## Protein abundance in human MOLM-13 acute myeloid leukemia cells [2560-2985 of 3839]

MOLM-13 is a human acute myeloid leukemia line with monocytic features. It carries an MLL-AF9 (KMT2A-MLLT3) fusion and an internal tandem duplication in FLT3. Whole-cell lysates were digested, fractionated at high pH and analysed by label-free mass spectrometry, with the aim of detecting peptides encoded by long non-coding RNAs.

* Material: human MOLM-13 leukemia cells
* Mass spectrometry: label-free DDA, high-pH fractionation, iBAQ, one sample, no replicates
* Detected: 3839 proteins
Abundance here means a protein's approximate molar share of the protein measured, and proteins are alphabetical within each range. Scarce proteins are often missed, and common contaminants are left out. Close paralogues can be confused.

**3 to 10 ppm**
* AAMDC, Mth938 domain-containing protein
* AAR2, Protein AAR2 homolog
* AARSD1, Alanyl-tRNA editing protein Aarsd1
* ABCB1, ATP-dependent translocase ABCB1
* ACAD9, Complex I assembly factor ACAD9, mitochondrial
* ACAP2, Arf-GAP with coiled-coil, ANK repeat and PH domain-containing protein 2
* ACOT9, Acyl-coenzyme A thioesterase 9, mitochondrial
* ACSL1, Long-chain-fatty-acid--CoA ligase 1
* ADARB1, Double-stranded RNA-specific editase 1
* AFDN, Afadin
* AFG2A, ATPase family gene 2 protein homolog A
* AFG3L2, Mitochondrial inner membrane m-AAA protease component AFG3L2
* AHCTF1, Protein ELYS
* AHNAK, Neuroblast differentiation-associated protein AHNAK
* AKR1C3, Aldo-keto reductase family 1 member C3
* AKT1S1, Proline-rich AKT1 substrate 1
* AKT2, RAC-beta serine/threonine-protein kinase
* ANAPC7, Anaphase-promoting complex subunit 7
* ANK1, Ankyrin-1
* ANPEP, Aminopeptidase N
* AP3B1, AP-3 complex subunit beta-1
* AP4E1, AP-4 complex subunit epsilon-1
* APLP2, Amyloid beta precursor like protein 2
* ARAF, Serine/threonine-protein kinase A-Raf
* ARHGAP18, Rho GTPase-activating protein 18
* ARHGEF18, Rho guanine nucleotide exchange factor 18
* ARID4B, AT-rich interactive domain-containing protein 4B
* ASDURF/ASNSD1, ASNSD1 upstream open reading frame protein
* ATAD2, ATPase family AAA domain-containing protein 2
* ATF7IP, Activating transcription factor 7-interacting protein 1
* ATP6V0A2, V-type proton ATPase 116 kDa subunit a 2
* ATXN2, Ataxin-2
* BAG3, BAG family molecular chaperone regulator 3
* BCL2L13, Bcl-2-like protein 13
* BICD2, Protein bicaudal D homolog 2
* BRD8, Bromodomain-containing protein 8
* C1orf50, Uncharacterized protein C1orf50
* CACTIN, Splicing factor Cactin
* CANT1, Soluble calcium-activated nucleotidase 1
* CASP2, Caspase-2
* CBX5, Chromobox protein homolog 5
* CCDC117, Coiled-coil domain-containing protein 117
* CCDC22, Coiled-coil domain-containing protein 22
* CCDC85C, Coiled-coil domain-containing protein 85C
* CCDC86, Coiled-coil domain-containing protein 86
* CCDC97, Coiled-coil domain-containing protein 97
* CCM2, Cerebral cavernous malformations 2 protein
* CCNB2, G2/mitotic-specific cyclin-B2
* CCNH, Cyclin-H
* CCPG1, Cell cycle progression protein 1
* CD101, Immunoglobulin superfamily member 2
* CD2AP, CD2-associated protein
* CDC20, Cell division cycle protein 20 homolog
* CDCA3, Cell division cycle-associated protein 3
* CDH19, Cadherin-19
* CENPC, Centromere protein C
* CENPF, Centromere protein F
* CEP85, Centrosomal protein of 85 kDa
* CHAF1A, Chromatin assembly factor 1 subunit A
* CHAF1B, Chromatin assembly factor 1 subunit B
* CHAMP1, Chromosome alignment-maintaining phosphoprotein 1
* CHCHD6, MICOS complex subunit MIC25
* CHML, Rab proteins geranylgeranyltransferase component A 2
* CHSY1, Chondroitin sulfate synthase 1
* CHTF18, Chromosome transmission fidelity protein 18 homolog
* CIAO3, Cytosolic iron-sulfur assembly component 3
* CIT, Citron Rho-interacting kinase
* CIZ1, Cip1-interacting zinc finger protein
* CKAP2, Cytoskeleton-associated protein 2
* CLIP1, CAP-Gly domain-containing linker protein 1
* CLK4/CLK1, Dual specificity protein kinase CLK4
* CLPTM1L, Lipid scramblase CLPTM1L
* CNNM3, Metal transporter CNNM3
* CNOT10, CCR4-NOT transcription complex subunit 10
* COA4, Cytochrome c oxidase assembly factor 4 homolog, mitochondrial
* COG3, Conserved oligomeric Golgi complex subunit 3
* COQ9, Ubiquinone biosynthesis protein COQ9, mitochondrial
* CPD, Carboxypeptidase D
* CPNE3, Copine-3
* CPSF3, Cleavage and polyadenylation specificity factor subunit 3
* CRNKL1, Crooked neck-like protein 1
* CTCF, Transcriptional repressor CTCF
* CTH, Cystathionine gamma-lyase
* CYTH1, Cytohesin-1
* DBR1, Lariat debranching enzyme
* DBT, Lipoamide acyltransferase component of branched-chain alpha-keto acid dehydrogenase complex, mitochondrial
* DCAF7, DDB1- and CUL4-associated factor 7
* DCTN1, Dynactin subunit 1
* DDX23, Probable ATP-dependent RNA helicase DDX23
* DHFR, Dihydrofolate reductase
* DHPS, Deoxyhypusine synthase
* DHX29, ATP-dependent RNA helicase DHX29
* DHX32, Putative pre-mRNA-splicing factor ATP-dependent RNA helicase DHX32
* DHX38, Pre-mRNA-splicing factor ATP-dependent RNA helicase PRP16
* DHX8, ATP-dependent RNA helicase DHX8
* DIAPH2, Protein diaphanous homolog 2
* DIDO1, Death-inducer obliterator 1
* DIP2B, Disco-interacting protein 2 homolog B
* DLG1, Disks large homolog 1
* DLGAP5, Disks large-associated protein 5
* DNAJC2, DnaJ homolog subfamily C member 2
* DNAJC3, DnaJ homolog subfamily C member 3
* DNAJC6, Auxilin
* DPH5, Diphthine methyl ester synthase
* DPP9, Dipeptidyl peptidase 9
* DTX3L, E3 ubiquitin-protein ligase DTX3L
* DVL2, Segment polarity protein dishevelled homolog DVL-2
* DYNC1LI2, Cytoplasmic dynein 1 light intermediate chain 2
* DYSF, Dysferlin
* EARS2, Nondiscriminating glutamyl-tRNA synthetase EARS2, mitochondrial
* EED, Polycomb protein EED
* EEF2K, Eukaryotic elongation factor 2 kinase
* EFR3A, Protein EFR3 homolog A
* EHMT2, Histone-lysine N-methyltransferase EHMT2
* ELAVL2, ELAV-like protein 2
* ELP2, Elongator complex protein 2
* ELP4, Elongator complex protein 4
* EMILIN1, EMILIN-1
* EMSY, BRCA2-interacting transcriptional repressor EMSY
* EPB41, Protein 4.1
* EPB41L5, Band 4.1-like protein 5
* ERC1/ERC2, ELKS/Rab6-interacting/CAST family member 1
* ERCC4, DNA repair endonuclease XPF
* ERCC6L, DNA excision repair protein ERCC-6-like
* ERGIC2, Endoplasmic reticulum-Golgi intermediate compartment protein 2
* ETFDH, Electron transfer flavoprotein-ubiquinone oxidoreductase, mitochondrial
* EXOC3, Exocyst complex component 3
* EXOSC1, Exosome complex component CSL4
* FADS2, Acyl-CoA 6-desaturase
* FAM117A, Protein FAM117A
* FAM20B, Glycosaminoglycan xylosylkinase
* FAM234A, Protein FAM234A
* FANCI, Fanconi anemia group I protein
* FAR1, Fatty acyl-CoA reductase 1
* FASTKD2, FAST kinase domain-containing protein 2, mitochondrial
* FBXO11, F-box only protein 11
* FBXO4, F-box only protein 4
* FBXO6, F-box only protein 6
* FBXO9, F-box only protein 9
* FCHSD2, F-BAR and double SH3 domains protein 2
* FGFR1OP2, FGFR1 oncogene partner 2
* FLI1, Friend leukemia integration 1 transcription factor
* FLNC, Filamin-C
* FLOT1, Flotillin-1
* FLYWCH2, FLYWCH family member 2
* FNDC3A, Fibronectin type-III domain-containing protein 3A
* FRRS1, Ferric-chelate reductase 1
* GALNT7, N-acetylgalactosaminyltransferase 7
* GATA2/GATA5/GATA4/…, Endothelial transcription factor GATA-2
* GINS4, DNA replication complex GINS protein SLD5
* GK/GK3, Glycerol kinase
* GNE, Bifunctional UDP-N-acetylglucosamine 2-epimerase/N-acetylmannosamine kinase
* GOLGA2, Golgin subfamily A member 2
* GOLGA5, Golgin subfamily A member 5
* GOLIM4, Golgi integral membrane protein 4
* GPAT4, Glycerol-3-phosphate acyltransferase 4
* GPD1L, Glycerol-3-phosphate dehydrogenase 1-like protein
* GPKOW, G-patch domain and KOW motifs-containing protein
* GRIPAP1, GRIP1-associated protein 1
* GSS, Glutathione synthetase
* GTF3C5, General transcription factor 3C polypeptide 5
* GTPBP10, GTP-binding protein 10
* GTPBP3, 5-taurinomethyluridine-[tRNA] synthase subunit GTPB3, mitochondrial
* HDAC3, Histone deacetylase 3
* HDHD3, Haloacid dehalogenase-like hydrolase domain-containing protein 3
* HEATR5B, HEAT repeat-containing protein 5B
* HIP1R, Huntingtin-interacting protein 1-related protein
* HIRA, Protein HIRA
* HJURP, Holliday junction recognition protein
* HMMR, Hyaluronan mediated motility receptor
* HNRNPH2, Heterogeneous nuclear ribonucleoprotein H2
* HPS6, BLOC-2 complex member HPS6
* IDH3G, Isocitrate dehydrogenase [NAD] subunit gamma, mitochondrial
* INPP4A, Inositol polyphosphate-4-phosphatase type I A
* INTS1, Integrator complex subunit 1
* INTS2, Integrator complex subunit 2
* IREB2, Iron-responsive element-binding protein 2
* IRF2BP1, Interferon regulatory factor 2-binding protein 1
* IRF2BPL, Probable E3 ubiquitin-protein ligase IRF2BPL
* JAK3, Tyrosine-protein kinase JAK3
* JRKL, Jerky protein homolog-like
* KATNA1, Katanin p60 ATPase-containing subunit A1
* KCMF1, E3 ubiquitin-protein ligase KCMF1
* KDM2A, Lysine-specific demethylase 2A
* KDM5B, Lysine-specific demethylase 5B
* KDM5C, Lysine-specific demethylase 5C
* KHDC4, KH homology domain-containing protein 4
* KIDINS220, Kinase D-interacting substrate of 220 kDa
* KIF13B, Kinesin-like protein KIF13B
* KIF18B, Kinesin-like protein KIF18B
* KIF23, Kinesin-like protein KIF23
* KLHDC3, Kelch domain-containing protein 3
* KNTC1, Kinetochore-associated protein 1
* LAMC1, Laminin subunit gamma-1
* LBR, Delta(14)-sterol reductase LBR
* LETMD1, LETM1 domain-containing protein 1
* LIG4, DNA ligase 4
* LIMD2, LIM domain-containing protein 2
* LIMS1, LIM and senescent cell antigen-like-containing domain protein 1
* LPGAT1, Acyl-CoA:lysophosphatidylglycerol acyltransferase 1
* LRCH1, Leucine-rich repeat and calponin homology domain-containing protein 1
* LRCH3, DISP complex protein LRCH3
* LRCH4, Leucine-rich repeat and calponin homology domain-containing protein 4
* LUZP1, Leucine zipper protein 1
* MACF1, Microtubule-actin cross-linking factor 1, isoforms 1/2/3/4/5
* MAP1S, Microtubule-associated protein 1S
* MAP3K20, Mitogen-activated protein kinase kinase kinase 20
* MAP3K4, Mitogen-activated protein kinase kinase kinase 4
* MAP4K1, Mitogen-activated protein kinase kinase kinase kinase 1
* MAPKAP1, Target of rapamycin complex 2 subunit MAPKAP1
* MARK3, MAP/microtubule affinity-regulating kinase 3
* MARS2, Methionine--tRNA ligase, mitochondrial
* MAVS, Mitochondrial antiviral-signaling protein
* MCCC1, Methylcrotonoyl-CoA carboxylase subunit alpha, mitochondrial
* MCOLN1, Mucolipin-1
* MCRS1, Microspherule protein 1
* MDC1, Mediator of DNA damage checkpoint protein 1
* MED14, Mediator of RNA polymerase II transcription subunit 14
* MED16, Mediator of RNA polymerase II transcription subunit 16
* MEPCE, 7SK snRNA methylphosphate capping enzyme
* METTL13, eEF1A lysine and N-terminal methyltransferase
* METTL14, N(6)-adenosine-methyltransferase non-catalytic subunit METTL14
* MFN2, Mitofusin-2
* MGAT2, Alpha-1,6-mannosyl-glycoprotein 2-beta-N-acetylglucosaminyltransferase
* MIEF1, Mitochondrial dynamics protein MIEF1
* MMUT, Methylmalonyl-CoA mutase, mitochondrial
* MOGS, Mannosyl-oligosaccharide glucosidase
* MORC3, MORC family CW-type zinc finger protein 3
* MRPL45, Large ribosomal subunit protein mL45
* MRPS30, Large ribosomal subunit protein mL65
* MRPS34, Small ribosomal subunit protein mS34
* MSRB2, Methionine-R-sulfoxide reductase B2, mitochondrial
* MTG1, Mitochondrial ribosome-associated GTPase 1
* MTM1, Myotubularin
* MTMR4, Phosphatidylinositol-3,5-bisphosphate 3-phosphatase MTMR4
* MYADM, Myeloid-associated differentiation marker
* MYH10, Myosin-10
* NAB2, NGFI-A-binding protein 2
* NADK, NAD kinase
* NCOA2, Nuclear receptor coactivator 2
* NCOA6, Nuclear receptor coactivator 6
* NDUFS1, NADH-ubiquinone oxidoreductase 75 kDa subunit, mitochondrial
* NEDD1, Protein NEDD1
* NEU3, Sialidase-3
* NFKB2, Nuclear factor NF-kappa-B p100 subunit
* NFKBIB, NF-kappa-B inhibitor beta
* NHEJ1, Non-homologous end-joining factor 1
* NIPBL, Nipped-B-like protein
* NOC2L, Nucleolar complex protein 2 homolog
* NOL10, Nucleolar protein 10
* NOL9, Polynucleotide 5'-hydroxyl-kinase NOL9
* NOP14, Nucleolar protein 14
* NPRL3, GATOR1 complex protein NPRL3
* NR3C1, Glucocorticoid receptor
* NRBP1, Nuclear receptor-binding protein
* NT5DC3, 5'-nucleotidase domain-containing protein 3
* ORC5, Origin recognition complex subunit 5
* OSBPL8, Oxysterol-binding protein-related protein 8
* OXR1, Oxidation resistance protein 1
* P3H1, Prolyl 3-hydroxylase 1
* PACS1, Phosphofurin acidic cluster sorting protein 1
* PAN3, PAN2-PAN3 deadenylation complex subunit PAN3
* PARG, Poly(ADP-ribose) glycohydrolase
* PARP10, Protein mono-ADP-ribosyltransferase PARP10
* PCM1, Pericentriolar material 1 protein
* PDCD2L, Programmed cell death protein 2-like
* PDLIM2, PDZ and LIM domain protein 2
* PGM3, Phosphoacetylglucosamine mutase
* PHF21A, PHD finger protein 21A
* PHIP, PH-interacting protein
* PI4KA, Phosphatidylinositol 4-kinase alpha
* PI4KB, Phosphatidylinositol 4-kinase beta
* PIK3R4, Phosphoinositide 3-kinase regulatory subunit 4
* PITPNB, Phosphatidylinositol transfer protein beta isoform
* PKN2, Serine/threonine-protein kinase N2
* PLCB3, 1-phosphatidylinositol 4,5-bisphosphate phosphodiesterase beta-3
* PLCG1, 1-phosphatidylinositol 4,5-bisphosphate phosphodiesterase gamma-1
* PLEKHA2, Pleckstrin homology domain-containing family A member 2
* PLOD2, Procollagen-lysine,2-oxoglutarate 5-dioxygenase 2
* POLB, DNA polymerase beta
* POLDIP3, Polymerase delta-interacting protein 3
* PPID, Peptidyl-prolyl cis-trans isomerase D
* PPIE, Peptidyl-prolyl cis-trans isomerase E
* PPIL4, Peptidyl-prolyl cis-trans isomerase-like 4
* PPOX, Protoporphyrinogen oxidase
* PPTC7, Protein phosphatase PTC7 homolog
* PRCC, Proline-rich protein PRCC
* PRORP, Mitochondrial ribonuclease P catalytic subunit
* PRPF39, Pre-mRNA-processing factor 39
* PSD4, PH and SEC7 domain-containing protein 4
* PTK2B, Protein-tyrosine kinase 2-beta
* PTPN1, Tyrosine-protein phosphatase non-receptor type 1
* PUS10, tRNA pseudouridine synthase Pus10
* PYGB, Glycogen phosphorylase, brain form
* Q308M8, Ran-binding protein 3
* RABEPK, Rab9 effector protein with kelch motifs
* RAD50, DNA repair protein RAD50
* RAVER2, Ribonucleoprotein PTB-binding 2
* REPIN1, DNA-binding protein REPIN1
* RFC3, Replication factor C subunit 3
* RIC8A, Chaperone Ric-8A
* RIF1, Telomere-associated protein RIF1
* RNF14, E3 ubiquitin-protein ligase RNF14
* RNF25, E3 ubiquitin-protein ligase RNF25
* RPAP2, Putative RNA polymerase II subunit B1 CTD phosphatase RPAP2
* RPTOR, Regulatory-associated protein of mTOR
* RRAGC, Ras-related GTP-binding protein C
* RSF1, Remodeling and spacing factor 1
* RUSF1, RUS family member 1
* RXRB/RXRA, Retinoic acid receptor RXR-beta
* SBDS, Ribosome maturation protein SBDS
* SCAF8, SR-related and CTD-associated factor 8
* SCRIB, Protein scribble homolog
* SDSL, Serine dehydratase-like
* SEC24A, Protein transport protein Sec24A
* SEC24D, Protein transport protein Sec24D
* SEL1L, Protein sel-1 homolog 1
* SIPA1, Signal-induced proliferation-associated protein 1
* SKIC2, Superkiller complex protein 2
* SKP2, S-phase kinase-associated protein 2
* SLC43A1, Large neutral amino acids transporter small subunit 3
* SLC4A1AP, Kanadaptin
* SLC4A2, Anion exchange protein 2
* SLX4, Structure-specific endonuclease subunit SLX4
* SMAD5/SMAD1, Mothers against decapentaplegic homolog 5
* SMARCA2, SWI/SNF-related matrix-associated actin-dependent regulator of chromatin subfamily A member 2
* SMC6, Structural maintenance of chromosomes protein 6
* SMCHD1, Structural maintenance of chromosomes flexible hinge domain-containing protein 1
* SMG7, Nonsense-mediated mRNA decay factor SMG7
* SMG9, Nonsense-mediated mRNA decay factor SMG9
* SNX6, Sorting nexin-6
* SNX9, Sorting nexin
* SPIN4, Spindlin-4
* SRFBP1, Serum response factor-binding protein 1
* SRPK2, SRSF protein kinase 2
* STAG1, Cohesin subunit SA-1
* STARD3, StAR-related lipid transfer protein 3
* STAT5B, Signal transducer and activator of transcription 5B
* STIM1, Stromal interaction molecule 1
* SUGP1, SURP and G-patch domain-containing protein 1
* SYNJ2, Synaptojanin-2
* TAF2, Transcription initiation factor TFIID subunit 2
* TAF4, Transcription initiation factor TFIID subunit 4
* TAOK1, Serine/threonine-protein kinase TAO1
* TARS3, Threonine--tRNA ligase 2, cytoplasmic
* TAX1BP1, Tax1-binding protein 1
* TBC1D15, TBC1 domain family member 15
* TCF3, Transcription factor E2-alpha
* TELO2, Telomere length regulation protein TEL2 homolog
* TENT4B, Terminal nucleotidyltransferase 4B
* TEX10, Testis-expressed protein 10
* TEX264, Testis-expressed protein 264
* TIAL1, Nucleolysin TIAR
* TIMELESS, Protein timeless homolog
* TJP2, Tight junction protein 2
* TMX3, Protein disulfide-isomerase TMX3
* TNKS1BP1, 182 kDa tankyrase-1-binding protein
* TONSL, Tonsoku-like protein
* TP53BP2, Apoptosis-stimulating of p53 protein 2
* TRAPPC11, Trafficking protein particle complex subunit 11
* TRAPPC8, Trafficking protein particle complex subunit 8
* TRAPPC9, Trafficking protein particle complex subunit 9
* TRIM33, E3 ubiquitin-protein ligase TRIM33
* TRIM56, E3 ubiquitin-protein ligase TRIM56
* TRMT13, tRNA:m(4)X modification enzyme TRM13 homolog
* TSC22D4, TSC22 domain family protein 4
* TSEN34, tRNA-splicing endonuclease subunit Sen34
* TSR3, 18S rRNA aminocarboxypropyltransferase
* TTC5, Tetratricopeptide repeat protein 5
* TXNRD2, Thioredoxin reductase 2, mitochondrial
* TYW1, S-adenosyl-L-methionine-dependent tRNA 4-demethylwyosine synthase TYW1
* UBE2I, SUMO-conjugating enzyme UBC9
* UBE3C, Ubiquitin-protein ligase E3C
* UBQLN2, Ubiquilin-2
* UBR1, E3 ubiquitin-protein ligase UBR1
* UBR5, E3 ubiquitin-protein ligase UBR5
* UIMC1, BRCA1-A complex subunit RAP80
* UPF3B, Regulator of nonsense transcripts 3B
* URB1, Nucleolar pre-ribosomal-associated protein 1
* USP8, Ubiquitin carboxyl-terminal hydrolase 8
* USP9X, Ubiquitin carboxyl-terminal hydrolase 9X
* UTP11, Probable U3 small nucleolar RNA-associated protein 11
* UTP25, U3 small nucleolar RNA-associated protein 25 homolog
* VAC14, Protein VAC14 homolog
* VMA12, Vacuolar ATPase assembly protein VMA12
* VPS36, Vacuolar protein-sorting-associated protein 36
* VPS37A, Vacuolar protein sorting-associated protein 37A
* VPS50, Syndetin
* VPS51, Vacuolar protein sorting-associated protein 51 homolog
* VPS52, Vacuolar protein sorting-associated protein 52 homolog
* VRK1, Serine/threonine-protein kinase VRK1
* VRK2, Serine/threonine-protein kinase VRK2
* VWA8, von Willebrand factor A domain-containing protein 8
* WAPL, Wings apart-like protein homolog
* WASHC1/WASH2P/WASH3P, WASH complex subunit 1
* WBP11, WW domain-binding protein 11
* WDR33, pre-mRNA 3' end processing protein WDR33
* WDR4, tRNA (guanine-N(7)-)-methyltransferase non-catalytic subunit WDR4
* WDR41, WD repeat-containing protein 41
* WDR55, WD repeat-containing protein 55
* WDR6, tRNA (34-2'-O)-methyltransferase regulator WDR6
* WDR62, WD repeat-containing protein 62
* WDR73, Integrator complex assembly factor WDR73
* WT1, Wilms tumor protein
* XPA, DNA repair protein complementing XP-A cells
* XPNPEP3, Xaa-Pro aminopeptidase 3
* XPO6, Exportin-6
* YDJC, Carbohydrate deacetylase
* YOD1, Ubiquitin thioesterase OTU1
* ZBTB7A, Zinc finger and BTB domain-containing protein 7A
* ZBTB9, Zinc finger and BTB domain-containing protein 9
* ZC3H7B, Zinc finger CCCH domain-containing protein 7B
* ZCCHC3, Zinc finger CCHC domain-containing protein 3
* ZDHHC5, Palmitoyltransferase ZDHHC5
* ZMIZ2/ZMIZ1, Zinc finger MIZ domain-containing protein 2
* ZMPSTE24, CAAX prenyl protease 1 homolog
* ZMYM3, Zinc finger MYM-type protein 3
* ZMYM4, Zinc finger MYM-type protein 4
* ZMYND8, MYND-type zinc finger-containing chromatin reader ZMYND8
* ZNF346, Zinc finger protein 346
* ZNF385A, Zinc finger protein 385A
* ZNF526, Zinc finger protein 526
* ZNF638, Zinc finger protein 638
* ZNF668, Zinc finger protein 668
* ZNF787, Zinc finger protein 787
* ZNHIT2, Zinc finger HIT domain-containing protein 2